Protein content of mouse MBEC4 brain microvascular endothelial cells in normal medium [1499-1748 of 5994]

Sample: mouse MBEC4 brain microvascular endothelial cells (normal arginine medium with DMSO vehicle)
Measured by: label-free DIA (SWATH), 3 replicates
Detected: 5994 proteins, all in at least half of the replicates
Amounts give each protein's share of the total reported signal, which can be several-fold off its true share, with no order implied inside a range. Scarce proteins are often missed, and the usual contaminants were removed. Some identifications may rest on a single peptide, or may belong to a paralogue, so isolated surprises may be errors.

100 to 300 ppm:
Acad9 – Complex I assembly factor ACAD9, mitochondrial [Q8JZN5]
Acyp1 – Acylphosphatase-1 [P56376]
Apip – Methylthioribulose-1-phosphate dehydratase [Q9WVQ5]
Arg2 – Arginase-2, mitochondrial [O08691]
Armc1 – Armadillo repeat-containing protein 1 [Q9D7A8]
Atp2b1/Atp2b4 – Plasma membrane calcium-transporting ATPase 1 [G5E829]
Atp6v1g1 – V-type proton ATPase subunit G 1 [Q9CR51]
Bysl – Bystin [O54825]
Capn1 – Calpain-1 catalytic subunit [O35350]
Cdk11b – Cyclin-dependent kinase 11B [P24788]
Cept1 – Choline/ethanolaminephosphotransferase 1 [Q8BGS7]
Clcn7 – H(+)/Cl(-) exchange transporter 7 [O70496]
Clip1 – CAP-Gly domain-containing linker protein 1 [Q922J3]
Cnpy4 – Protein canopy homolog 4 [Q8BQ47]
Comt – Catechol O-methyltransferase [O88587]
Cstf3 – Cleavage stimulation factor subunit 3 [Q99LI7]
Cul2 – Cullin-2 [Q9D4H8]
Ddx23 – RNA helicase [D3Z0M9]
Decr1 – 2,4-dienoyl-CoA reductase [(3E)-enoyl-CoA-producing], mitochondrial [Q9CQ62]
Desi1 – Desumoylating isopeptidase 1 [Q9CQT7]
Dhodh – Dihydroorotate dehydrogenase (quinone), mitochondrial [O35435]
Dlg1 – Disks large homolog 1 [Q811D0]
Dr1 – Protein Dr1 [Q91WV0]
Ecpas – Proteasome adapter and scaffold protein ECM29 [Q6PDI5]
Emc7 – Endoplasmic reticulum membrane protein complex subunit 7 [Q9EP72]
Ermp1 – Endoplasmic reticulum metallopeptidase 1 [Q3UVK0]
Faf2 – FAS-associated factor 2 [Q3TDN2]
Fip1l1 – Pre-mRNA 3'-end-processing factor FIP1 [Q9D824]
Gyg1 – Glycogenin-1 [Q9R062]
Hexb – Beta-hexosaminidase subunit beta [P20060]
Hm13 – Signal peptide peptidase [Q9D8V0]
Hmgcs1 – Hydroxymethylglutaryl-CoA synthase, cytoplasmic [Q8JZK9]
Hmox1 – Heme oxygenase 1 [P14901]
Hnrnpul1 – Heterogeneous nuclear ribonucleoprotein U-like protein 1 [Q8VDM6]
Hook3 – Protein Hook homolog 3 [Q8BUK6]
Huwe1 – E3 ubiquitin-protein ligase HUWE1 [Q7TMY8]
Ivd – Isovaleryl-CoA dehydrogenase, mitochondrial [Q9JHI5]
Lamtor3 – Ragulator complex protein LAMTOR3 [O88653]
Larp7 – La-related protein 7 [Q05CL8]
Lnpk – Endoplasmic reticulum junction formation protein lunapark [Q7TQ95]
Lsm8 – U6 snRNA-associated Sm-like protein LSm8 [Q6ZWM4]
Man2a1 – Alpha-mannosidase 2 [P27046]
Map1b – Microtubule-associated protein 1B [P14873]
Mrpl2 – Large ribosomal subunit protein uL2m [Q9D773]
Mrtfb – Myocardin-related transcription factor B [P59759]
Msh2 – DNA mismatch repair protein Msh2 [P43247]
Napg – Gamma-soluble NSF attachment protein [Q9CWZ7]
Nbn – Nibrin [Q9R207]
Ndrg3 – Protein NDRG3 [Q9QYF9]
Ndufab1 – Acyl carrier protein, mitochondrial [Q9CR21]
Ndufb3 – NADH dehydrogenase [ubiquinone] 1 beta subcomplex subunit 3 [Q9CQZ6]
Ndufs3 – NADH dehydrogenase [ubiquinone] iron-sulfur protein 3, mitochondrial [Q9DCT2]
Ndufs5 – NADH dehydrogenase [ubiquinone] iron-sulfur protein 5 [Q99LY9]
Ndufs7 – NADH dehydrogenase [ubiquinone] iron-sulfur protein 7, mitochondrial [Q9DC70]
Ndufv2 – NADH dehydrogenase [ubiquinone] flavoprotein 2, mitochondrial [Q9D6J6]
Nemf – Ribosome quality control complex subunit NEMF [Q8CCP0]
Nln – Neurolysin, mitochondrial [Q91YP2]
Nrm – Nurim [Q8VC65]
Nudcd2 – NudC domain-containing protein 2 [Q9CQ48]
Nup188 – Nucleoporin NUP188 [Q6ZQH8]
Nup214 – Nuclear pore complex protein Nup214 [Q80U93]
Oga – Protein O-GlcNAcase [Q9EQQ9]
Pdxdc1 – Pyridoxal-dependent decarboxylase domain-containing protein 1 [Q99K01]
Picalm – Phosphatidylinositol-binding clathrin assembly protein [Q7M6Y3]
Pitpna – Phosphatidylinositol transfer protein alpha isoform [P53810]
Pmpca – Mitochondrial-processing peptidase subunit alpha [Q9DC61]
Pmpcb – Mitochondrial-processing peptidase subunit beta [Q9CXT8]
Pno1 – RNA-binding protein PNO1 [Q9CPS7]
Ppic – Peptidyl-prolyl cis-trans isomerase C [P30412]
Ppm1f – Protein phosphatase 1F [Q8CGA0]
Ppp1r14b – Protein phosphatase 1 regulatory subunit 14B [Q62084]
Ppp1r7 – Protein phosphatase 1 regulatory subunit 7 [Q3UM45]
Prim1 – DNA primase small subunit [P20664]
Prkar2b – cAMP-dependent protein kinase type II-beta regulatory subunit [P31324]
Prpf31 – U4/U6 small nuclear ribonucleoprotein Prp31 [Q8CCF0]
Prps1l1 – ribose-phosphate diphosphokinase [Q8C5R8]
Pycr3 – Pyrroline-5-carboxylate reductase 3 [Q9DCC4]
Q9CYI0 – Protein Njmu-R1
Rab9a – Ras-related protein Rab-9A [Q9R0M6]
Rdh11 – Retinol dehydrogenase 11 [Q9QYF1]
Rnpep – Aminopeptidase B [Q8VCT3]
Sec23b – Protein transport protein Sec23B [Q9D662]
Sec61g – Protein transport protein Sec61 subunit gamma [P60060]
Sfxn1 – Sideroflexin-1 [Q99JR1]
Slfn9 – Schlafen family member 9 [B1ARD6]
Smarcb1 – SWI/SNF-related matrix-associated actin-dependent regulator of chromatin subfamily B member 1 [Q9Z0H3]
Smarcc2 – SWI/SNF complex subunit SMARCC2 [Q6PDG5]
Smc3 – Structural maintenance of chromosomes protein 3 [Q9CW03]
Smurf1 – E3 ubiquitin-protein ligase SMURF1 [Q9CUN6]
Srp14 – Signal recognition particle 14 kDa protein [P16254]
Stk25/Stk24/Stk26 – Serine/threonine-protein kinase 25 [Q9Z2W1]
Stx12 – Syntaxin-12 [Q9ER00]
Surf4 – Surfeit locus protein 4 [Q64310]
Tbx20 – T-box transcription factor TBX20 [Q9ES03]
Tfrc – Transferrin receptor protein 1 [Q62351]
Timm44 – Mitochondrial import inner membrane translocase subunit TIM44 [O35857]
Tm9sf2 – Transmembrane 9 superfamily member 2 [P58021]
Tmco1 – Calcium load-activated calcium channel [Q921L3]
Trmt2a – tRNA (uracil-5-)-methyltransferase homolog A [Q8BNV1]
Ttc3 – E3 ubiquitin-protein ligase TTC3 [O88196]
Vamp7 – Vesicle-associated membrane protein 7 [P70280]
Vbp1 – Prefoldin subunit 3 [P61759]
Wdhd1 – WD repeat and HMG-box DNA-binding protein 1 [P59328]

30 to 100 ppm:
Aaas – Aladin [P58742]
Aak1 – AP2-associated protein kinase 1 [Q3UHJ0]
Acaa2 – 3-ketoacyl-CoA thiolase, mitochondrial [Q8BWT1]
Acsl5 – Long-chain-fatty-acid--CoA ligase 5 [Q8JZR0]
Actl6a – Actin-like protein 6A [Q9Z2N8]
Ada – Adenosine deaminase [P03958]
Aldh9a1 – 4-trimethylaminobutyraldehyde dehydrogenase [Q9JLJ2]
Arglu1 – Arginine and glutamate-rich protein 1 [Q3UL36]
Arl1 – ADP-ribosylation factor-like protein 1 [P61211]
Arl2 – ADP-ribosylation factor-like protein 2 [Q9D0J4]
Atp6ap2 – Renin receptor [Q9CYN9]
B2m – Beta-2-microglobulin [P01887]
Bid – BH3-interacting domain death agonist [P70444]
Brix1 – Ribosome biogenesis protein BRX1 homolog [Q9DCA5]
Cast – Calpastatin [P51125]
Cbr4 – 3-oxoacyl-[acyl-carrier-protein] reductase [Q91VT4]
Ccs – Copper chaperone for superoxide dismutase [Q9WU84]
Celf1 – CUGBP Elav-like family member 1 [P28659]
Cnpy3 – Protein canopy homolog 3 [Q9DAU1]
Colgalt1 – Procollagen galactosyltransferase 1 [Q8K297]
Cox17 – Cytochrome c oxidase copper chaperone [P56394]
Cpd – Carboxypeptidase D [O89001]
Cpne1 – Copine-1 [Q8C166]
Ctdp1 – RNA polymerase II subunit A C-terminal domain phosphatase [Q7TSG2]
Ctnnb1/Jup – Catenin beta-1 [Q02248]
Ctsa – Lysosomal protective protein [P16675]
Ctsl – Procathepsin L [P06797]
Cul4a/Cul4b – Cullin-4A [Q3TCH7]
Dbn1 – Drebrin [Q9QXS6]
Ddx42 – ATP-dependent RNA helicase DDX42 [Q810A7]
Ddx52 – Probable ATP-dependent RNA helicase DDX52 [Q8K301]
Derpc – Decreased expression in renal and prostate cancer protein [P0CG14]
Dnaja3 – DnaJ homolog subfamily A member 3, mitochondrial [Q99M87]
Dnajc10 – DnaJ homolog subfamily C member 10 [Q9DC23]
Dnm1/Dnm3 – Dynamin-1 [P39053]
Drg1 – Developmentally-regulated GTP-binding protein 1 [P32233]
Dync1i2 – Cytoplasmic dynein 1 intermediate chain 2 [O88487]
Dynlt1 – Dynein light chain Tctex-type 1 [P51807]
Elp1 – Elongator complex protein 1 [Q7TT37]
Emc1 – ER membrane protein complex subunit 1 [Q8C7X2]
Emc8 – ER membrane protein complex subunit 8 [O70378]
Flii – Protein flightless-1 homolog [Q9JJ28]
Fnbp4 – Formin-binding protein 4 [Q6ZQ03]
Fubp3 – Far upstream element (FUSE) binding protein 3 [A2AJ72]
Gbf1 – Golgi-specific brefeldin A-resistance guanine nucleotide exchange factor 1 [Q6DFZ1]
Glmp – Glycosylated lysosomal membrane protein [Q9JHJ3]
Gpd2 – Glycerol-3-phosphate dehydrogenase, mitochondrial [Q64521]
Grhpr – Glyoxylate reductase/hydroxypyruvate reductase [Q91Z53]
Grn – Progranulin [P28798]
Gsdmd – Gasdermin-D [Q9D8T2]
Gss – Glutathione synthetase [P51855]
Gtf2f2 – General transcription factor IIF subunit 2 [Q8R0A0]
Gtf2i – General transcription factor II-I [Q9ESZ8]
H1f10 – H1.10 linker histone [A0A991ENW0]
Hagh – Hydroxyacylglutathione hydrolase, mitochondrial [Q99KB8]
Heatr1 – HEAT repeat-containing protein 1 [G3X9B1]
Hexim1 – Protein HEXIM1 [Q8R409]
Hgs – Hepatocyte growth factor-regulated tyrosine kinase substrate [Q99LI8]
Hmox2 – Heme oxygenase 2 [O70252]
Hpf1 – Histone PARylation factor 1 [Q8CFE2]
Hspa1b – Heat shock 70 kDa protein 1B [P17879]
Hspa2 – Heat shock-related 70 kDa protein 2 [P17156]
Htatsf1 – 17S U2 SnRNP complex component HTATSF1 [Q8BGC0]
Hypk – Huntingtin-interacting protein K [Q9CR41]
Ints3 – Integrator complex subunit 3 [Q7TPD0]
Iqgap2 – Ras GTPase-activating-like protein IQGAP2 [Q3UQ44]
Ktn1 – Kinectin [Q61595]
Lamb1 – Laminin subunit beta-1 [P02469]
Lmnb2 – Lamin-B2 [P21619]
Ltv1 – Protein LTV1 homolog [Q6NSQ7]
Macf1 – Microtubule-actin cross-linking factor 1, isoforms 1/2/3/4 [Q9QXZ0]
Macroh2a2 – Core histone macro-H2A.2 [Q8CCK0]
Mettl16 – RNA N(6)-adenosine-methyltransferase METTL16 [Q9CQG2]
Mtx1 – Metaxin-1 [P47802]
Nat10 – RNA cytidine acetyltransferase [Q8K224]
Ndufa12 – NADH dehydrogenase [ubiquinone] 1 alpha subcomplex subunit 12 [Q7TMF3]
Ndufa6 – NADH dehydrogenase [ubiquinone] 1 alpha subcomplex subunit 6 [Q9CQZ5]
Ndufa9 – NADH dehydrogenase [ubiquinone] 1 alpha subcomplex subunit 9, mitochondrial [Q9DC69]
Ndufb7 – NADH dehydrogenase [ubiquinone] 1 beta subcomplex subunit 7 [Q9CR61]
Necap2 – Adaptin ear-binding coat-associated protein 2 [Q9D1J1]
Nhlrc2 – NHL repeat-containing protein 2 [Q8BZW8]
Nucb2 – Nucleobindin-2 [P81117]
Numa1 – Nuclear mitotic apparatus protein 1 [E9Q7G0]
Nup133 – Nuclear pore complex protein Nup133 [Q8R0G9]
Ociad1 – OCIA domain-containing protein 1 [Q9CRD0]
Pak1 – Serine/threonine-protein kinase PAK 1 [O88643]
Pak3 – Serine/threonine-protein kinase PAK 3 [Q61036]
Palld – Palladin [Q9ET54]
Pcyt1b/Pcyt1a – Choline-phosphate cytidylyltransferase B [Q811Q9]
Pfdn1 – Prefoldin subunit 1 [Q9CWM4]
Pfn2 – Profilin-2 [Q9JJV2]
Pgm1 – Phosphoglucomutase-1 [Q9D0F9]
Pla2g4a – Cytosolic phospholipase A2 [P47713]
Pml – Protein PML [Q60953]
Ppp2r5c – Serine/threonine-protein phosphatase 2A 56 kDa regulatory subunit gamma isoform [Q60996]
Ppp3cb/Ppp3ca/Ppp3cc – Serine/threonine-protein phosphatase 2B catalytic subunit beta isoform [P48453]
Prkag1 – 5'-AMP-activated protein kinase subunit gamma-1 [O54950]
Prkar2a – cAMP-dependent protein kinase type II-alpha regulatory subunit [P12367]
Prmt5 – Protein arginine N-methyltransferase 5 [Q8CIG8]
Prpf38a – Pre-mRNA-splicing factor 38A [Q4FK66]
Psmg4 – Proteasome assembly chaperone 4 [P0C7N9]
Pum3 – Pumilio homolog 3 [Q8BKS9]
Pus7 – Pseudouridylate synthase 7 homolog [Q91VU7]
R3hcc1 – R3H and coiled-coil domain-containing protein 1 [Q8BSI6]
Rab22a/Rab31 – Ras-related protein Rab-22A [P35285]
Rcn1 – Reticulocalbin-1 [Q05186]
Renbp – N-acylglucosamine 2-epimerase [P82343]
Rfk – Riboflavin kinase [Q8CFV9]
Rnaseh2c – Ribonuclease H2 subunit C [Q9CQ18]
Rragc – Ras-related GTP-binding protein C [Q99K70]
Rras – Ras-related protein R-Ras [P10833]
Rrp12 – RRP12-like protein [Q6P5B0]
Rrs1 – Ribosome biogenesis regulatory protein homolog [Q9CYH6]
RtcA – RNA 3'-terminal phosphate cyclase [Q9D7H3]
Sars2 – Serine--tRNA ligase, mitochondrial [Q9JJL8]
Scfd1 – Sec1 family domain-containing protein 1 [Q8BRF7]
Sf3a3 – Splicing factor 3A subunit 3 [Q9D554]
Shoc2 – Leucine-rich repeat protein SHOC-2 [O88520]
Slc25a1 – Tricarboxylate transport protein, mitochondrial [Q8JZU2]
Slc30a7 – Zinc transporter 7 [Q9JKN1]
Slc44a2 – Choline transporter-like protein 2 [Q8BY89]
Smap – Small acidic protein [Q9R0P4]
Snrpb2 – U2 small nuclear ribonucleoprotein B'' [Q9CQI7]
Snrpc – U1 small nuclear ribonucleoprotein C [Q62241]
Srpra – Signal recognition particle receptor subunit alpha [Q9DBG7]
Stx7 – Syntaxin-7 [O70439]
Suclg2 – Succinate--CoA ligase [GDP-forming] subunit beta, mitochondrial [Q9Z2I8]
Supt5h – Transcription elongation factor SPT5 [O55201]
Tjp1 – Tight junction protein 1 [P39447]
Tmem167a – Protein kish-A [Q9CR64]
Tomm40 – Mitochondrial import receptor subunit TOM40 homolog [Q9QYA2]
Tpr – Nucleoprotein TPR [F6ZDS4]
Trip6 – Thyroid receptor-interacting protein 6 [Q9Z1Y4]
Trnt1 – CCA tRNA nucleotidyltransferase 1, mitochondrial [Q8K1J6]
Tsr1 – Pre-rRNA-processing protein TSR1 homolog [Q5SWD9]
Ttc1 – Tetratricopeptide repeat protein 1 [Q91Z38]
Uba6 – Ubiquitin-like modifier-activating enzyme 6 [Q8C7R4]
Ube2e1 – Ubiquitin-conjugating enzyme E2 E1 [P52482]
Ubr5 – E3 ubiquitin-protein ligase UBR5 [Q80TP3]
Ubtf – Nucleolar transcription factor 1 [P25976]
Usp7 – Ubiquitin carboxyl-terminal hydrolase 7 [Q6A4J8]
Utp18 – U3 small nucleolar RNA-associated protein 18 homolog [Q5SSI6]
Vrk1 – Serine/threonine-protein kinase VRK1 [Q80X41]
Wbp11 – WW domain-binding protein 11 [Q923D5]
Yes1 – Tyrosine-protein kinase Yes [Q04736]
Zfpl1 – Zinc finger protein-like 1 [Q9DB43]
Zmpste24 – CAAX prenyl protease 1 homolog [Q80W54]